Uncharacterized protein (NEO1) in Bos taurus

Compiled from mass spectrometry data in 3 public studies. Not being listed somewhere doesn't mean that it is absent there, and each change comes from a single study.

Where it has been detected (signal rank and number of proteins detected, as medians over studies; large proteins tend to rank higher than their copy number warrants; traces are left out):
vitreous humor — rank 640 of 1200 (1 study)
arcuate nucleus — rank 2100 of 4300 (1 study)
testis — rank 2800 of 4400 (1 study)